**Glucose (entries 1 to 243 of 486)**

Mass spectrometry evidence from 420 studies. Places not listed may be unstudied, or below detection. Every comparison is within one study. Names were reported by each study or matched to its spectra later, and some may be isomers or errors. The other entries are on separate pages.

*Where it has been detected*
  blood plasma (Homo sapiens) [44 studies]
  liver (Mus musculus) [30 studies]
  blood serum (Homo sapiens) [24 studies]
  blood serum (Mus musculus) [23 studies]
  blood plasma (Mus musculus) [20 studies]
  heart (Mus musculus) [12 studies]
  urine (Homo sapiens) [9 studies]
  feces (Homo sapiens) [9 studies]
  cultured cells (Escherichia coli) [7 studies]
  cerebrospinal fluid (Homo sapiens) [7 studies]
  lung (Mus musculus) [7 studies]
  kidney (Mus musculus) [6 studies]
  feces (Mus musculus) [6 studies]
  red blood cells (Homo sapiens) [5 studies]
  cecal contents (Mus musculus) [5 studies]
  bone marrow-derived macrophages (Mus musculus) [5 studies]
  blood (Homo sapiens) [4 studies]
  K562 cells (Homo sapiens) [4 studies]
  skeletal muscle (Mus musculus) [4 studies]
  cerebrospinal fluid (Mus musculus) [4 studies]
  blood plasma (Rattus norvegicus) [4 studies]
  cultured cells (Saccharomyces cerevisiae) [4 studies]
  left ventricle (Homo sapiens) [3 studies]
  liver (Homo sapiens) [3 studies]
  MDA-MB-231 cells (Homo sapiens) [3 studies]
  leaf (Lactuca sativa) [3 studies]
  brain (Mus musculus) [3 studies]
  CD8+ T cells (Mus musculus) [3 studies]
  urine (Mus musculus) [3 studies]
  retina (Mus musculus) [3 studies]
  spleen (Mus musculus) [3 studies]
  shoot (Arabidopsis thaliana) [2 studies]
  leaf (Arabidopsis thaliana) [2 studies]
  root (Arabidopsis thaliana) [2 studies]
  skeletal muscle (Bos taurus) [2 studies]
  larva (Danio rerio) [2 studies]
  whole body (Drosophila melanogaster) [2 studies]
  MDA-MB-468 cells (Homo sapiens) [2 studies]
  saliva (Homo sapiens) [2 studies]
  induced neurons (Homo sapiens) [2 studies]
  PC-3 cells (Homo sapiens) [2 studies]
  breast milk (Homo sapiens) [2 studies]
  MCF7 cells (Homo sapiens) [2 studies]
  xenograft tumor (Homo sapiens with Mus musculus) [2 studies]
  A375 cells (Homo sapiens) [2 studies]
  brain organoids (Homo sapiens) [2 studies]
  HEK293 cells (Homo sapiens) [2 studies]
  embryo (Hordeum vulgare) [2 studies]
  bone marrow (Mus musculus) [2 studies]
  peritoneal macrophages (Mus musculus) [2 studies]
  cecum (Mus musculus) [2 studies]
  spleen B cells (Mus musculus) [2 studies]
  hippocampus (Mus musculus) [2 studies]
  small intestine (Mus musculus) [2 studies]
  frontal cortex (Mus musculus) [2 studies]
  liver (Rattus norvegicus) [2 studies]
  hippocampus (Rattus norvegicus) [2 studies]
  right ventricle (Rattus norvegicus) [2 studies]
  cultured cells (Salmonella enterica) [2 studies]
  feces (microbial community with Homo sapiens) [2 studies]
  cultured cells (Acinetobacter johnsonii) [1 study]
  cultured cells (Acinetobacter radioresistens) [1 study]
  eggs (Aedes albopictus) [1 study]
  edible part (Allium cepa) [1 study]
  mature leaf (Amaranthus caudatus) [1 study]
  root (Amaranthus caudatus) [1 study]
  young leaf (Amaranthus caudatus) [1 study]
  seedling (Arabidopsis thaliana) [1 study]
  seedling shoots (Arabidopsis thaliana) [1 study]
  inflorescence (Arabidopsis thaliana) [1 study]
  cultured cells (Aurantiochytrium limacinum) [1 study]
  cultured cells (Auxenochlorella protothecoides) [1 study]
  cultured cells (Beauveria bassiana) [1 study]
  blood serum (Bos indicus) [1 study]
  blood plasma (Bos taurus) [1 study]
  uterine fluid (Bos taurus) [1 study]
  hypocotyl explant (Brassica napus) [1 study]
  root (Brassica napus with Plasmodiophora brassicae) [1 study]
  leaf (Brassica nigra) [1 study]
  cultured cells (Breviolum minutum) [1 study]
  duodenum (Canis lupus familiaris) [1 study]
  ileum (Canis lupus familiaris) [1 study]
  colon (Canis lupus familiaris) [1 study]
  rectum (Canis lupus familiaris) [1 study]
  MDCK cells (Canis lupus familiaris) [1 study]
  blood plasma (Canis lupus familiaris) [1 study]
  feces (Canis lupus familiaris) [1 study]
  blood plasma (Capra hircus) [1 study]
  milk (Capra hircus) [1 study]
  edible part (Capsicum annuum) [1 study]
  whole larvae (Centroptilum triangulifer) [1 study]
  cultured cells (Chlamydomonas reinhardtii) [1 study]
  CHO cells (Cricetulus griseus) [1 study]
  embryo (Danio rerio) [1 study]
  brain (Danio rerio) [1 study]
  eye (Danio rerio) [1 study]
  fin (Danio rerio) [1 study]
  heart (Danio rerio) [1 study]
  intestine (Danio rerio) [1 study]
  liver (Danio rerio) [1 study]
  muscle (Danio rerio) [1 study]
  blood serum (Danio rerio) [1 study]
  edible part (Daucus carota) [1 study]
  head (Drosophila melanogaster) [1 study]
  larva (Drosophila melanogaster) [1 study]
  whole body (Drosophila pseudoobscura) [1 study]
  whole body (Drosophila sechellia) [1 study]
  whole body (Drosophila simulans) [1 study]
  larva (Duponchelia fovealis) [1 study]
  larva (Duponchelia fovealis with Beauveria bassiana) [1 study]
  colonized wood (Exidia glandulosa with Fagus sylvatica) [1 study]
  feces (Felis catus) [1 study]
  edible part (Fragaria x ananassa) [1 study]
  fruit (Fragaria x ananassa) [1 study]
  cultured cells (Haemophilus influenzae) [1 study]
  scalp (Homo sapiens) [1 study]
  armpit skin surface (Homo sapiens) [1 study]
  melanoma cells (Homo sapiens) [1 study]
  sputum (Homo sapiens) [1 study]
  pancreatic cyst fluid (Homo sapiens) [1 study]
  BeWo cells (Homo sapiens) [1 study]
  pluripotent stem cells (Homo sapiens) [1 study]
  skeletal muscle (Homo sapiens) [1 study]
  blood serum (Homo sapiens with Plasmodium falciparum) [1 study]
  feces (Homo sapiens with microbial community) [1 study]
  fibroblasts (Homo sapiens) [1 study]
  platelets (Homo sapiens) [1 study]
  NCI/ADR-RES cells (Homo sapiens) [1 study]
  8988T cells (Homo sapiens) [1 study]
  CAR T cells (Homo sapiens) [1 study]
  HT-1080 cells (Homo sapiens) [1 study]
  HaCaT cells (Homo sapiens) [1 study]
  HK-2 cells (Homo sapiens) [1 study]
  786-O cells (Homo sapiens) [1 study]
  786-M1A cells (Homo sapiens) [1 study]
  786-M2A cells (Homo sapiens) [1 study]
  HOG cells (Homo sapiens) [1 study]
  midbrain organoids (Homo sapiens) [1 study]
  hPSC-derived Schwann cells (Homo sapiens) [1 study]
  fallopian tube epithelial cells (Homo sapiens) [1 study]
  ovarian cancer cells (Homo sapiens) [1 study]
  BIN-67 cells (Homo sapiens) [1 study]
  UOK262 cells (Homo sapiens) [1 study]
  right ventricle (Homo sapiens) [1 study]
  kidney perfusate (Homo sapiens) [1 study]
  amniotic fluid (Homo sapiens) [1 study]
  cerebellum (Homo sapiens) [1 study]
  inferior temporal gyrus (Homo sapiens) [1 study]
  ICC21 cells (Homo sapiens) [1 study]
  prostate tumor xenograft (Homo sapiens with Mus musculus) [1 study]
  colorectal cancer cells (Homo sapiens) [1 study]
  rectal tumor (Homo sapiens) [1 study]
  CD8 CAR-T cells (Homo sapiens) [1 study]
  primary tumor (Homo sapiens) [1 study]
  metastatic tumor (Homo sapiens) [1 study]
  skin-derived cells (Homo sapiens) [1 study]
  BT-474 cells (Homo sapiens) [1 study]
  U2OS cells (Homo sapiens) [1 study]
  CAL-120 cells (Homo sapiens) [1 study]
  HCC1806 cells (Homo sapiens) [1 study]
  Hs 578T cells (Homo sapiens) [1 study]
  SUM159PT cells (Homo sapiens) [1 study]
  pulmonary artery smooth muscle cells (Homo sapiens) [1 study]
  MDA-MB-453 cells (Homo sapiens) [1 study]
  red blood cells (Homo sapiens with Plasmodium falciparum) [1 study]
  A375-VR cells (Homo sapiens) [1 study]
  SEM cells (Homo sapiens) [1 study]
  HEK293T cells (Homo sapiens) [1 study]
  red blood cells (Homo sapiens with Babesia divergens) [1 study]
  natural killer cells (Homo sapiens) [1 study]
  clear cell renal cell carcinoma (Homo sapiens) [1 study]
  kidney (Homo sapiens) [1 study]
  MDS-L cells (Homo sapiens) [1 study]
  shoot (Hordeum vulgare) [1 study]
  edible part (Lactuca sativa) [1 study]
  seed (Lens culinaris) [1 study]
  liver (Macaca fascicularis) [1 study]
  blood serum (Macaca fascicularis) [1 study]
  hepatic portal vein serum (Macaca fascicularis) [1 study]
  edible part (Malus domestica) [1 study]
  fruit (Malus domestica) [1 study]
  pupa (Megachile rotundata) [1 study]
  juvenile (Metacarcinus magister) [1 study]
  cultured cells (Microchloropsis gaditana) [1 study]
  blood plasma (Mirounga angustirostris) [1 study]
  cultured cells (Mortierella alpina) [1 study]
  colonized wood (Mucidula mucida with Fagus sylvatica) [1 study]
  hindbrain (Mus musculus) [1 study]
  glioblastoma neurospheres (Mus musculus) [1 study]
  RAW264.7 cells (Mus musculus) [1 study]
  RAW264.7 cells (Mus musculus with murine norovirus 1) [1 study]
  cecal contents (Mus musculus with Clostridioides difficile) [1 study]
  blood serum (Mus musculus with Pseudomonas aeruginosa) [1 study]
  tumor interstitial fluid (Mus musculus) [1 study]
  blood (Mus musculus) [1 study]
  kidney cortex (Mus musculus) [1 study]
  cecal contents (Mus musculus with Clostridium sporogenes) [1 study]
  feces (Mus musculus with Clostridium sporogenes) [1 study]
  soft tissue sarcoma (Mus musculus) [1 study]
  urine (Mus musculus with Clostridium sporogenes) [1 study]
  cecal contents (Mus musculus with Bacteroides thetaiotaomicron with Clostridium sporogenes with Escherichia coli) [1 study]
  cecal contents (Mus musculus with Bacteroides thetaiotaomicron with Clostridium sporogenes with Escherichia coli with Clostridioides difficile) [1 study]
  blood plasma (Mus musculus with Plasmodium chabaudi) [1 study]
  podocytes (Mus musculus) [1 study]
  retinal pigment epithelium (Mus musculus) [1 study]
  CD4+ T cells (Mus musculus) [1 study]
  macrophages (Mus musculus) [1 study]
  macrophages (Mus musculus with Homo sapiens) [1 study]
  peritoneal macrophages (Mus musculus with Homo sapiens) [1 study]
  stress erythroid progenitors (Mus musculus) [1 study]
  red blood cells (Mus musculus) [1 study]
  duodenum (Mus musculus) [1 study]
  colon (Mus musculus) [1 study]
  skeletal muscle (tibialis anterior) (Mus musculus) [1 study]
  skeletal muscle (upper arm) (Mus musculus) [1 study]
  4T1 cells (Mus musculus) [1 study]
  cecum (Mus musculus with Escherichia coli) [1 study]
  activated B cells (Mus musculus) [1 study]
  Fh1fl/fl cells (Mus musculus) [1 study]
  Fh1-/- cells (Mus musculus) [1 study]
  kidney epithelial cells (Mus musculus) [1 study]
  alveolar macrophages (Mus musculus) [1 study]
  microglia (Mus musculus) [1 study]
  blood CD8+ T cells (Mus musculus) [1 study]
  spleen and lymph node CD8+ T cells (Mus musculus) [1 study]
  cortex (Mus musculus) [1 study]
  dorsal vagal complex (Mus musculus) [1 study]
  choroid plexus (Mus musculus) [1 study]
  peripheral blood mononuclear cells (Mus musculus) [1 study]
  spleen macrophages (Mus musculus) [1 study]
  liver macrophages (Mus musculus) [1 study]
  dorsal root ganglion (Mus musculus) [1 study]
  cultured kidney cells (Mus musculus) [1 study]
  fetal liver (Mus musculus) [1 study]
  placenta (Mus musculus) [1 study]
  colon contents (Mus musculus) [1 study]
  erythroid progenitor cells (Mus musculus) [1 study]
  MEL cells (Mus musculus) [1 study]
  embryonic liver (Mus musculus) [1 study]
  embryonic cerebrospinal fluid (Mus musculus) [1 study]
  colon mucosa (Mus musculus) [1 study]
  extraocular muscle (Mus musculus) [1 study]
  CAR-T cells (Mus musculus) [1 study]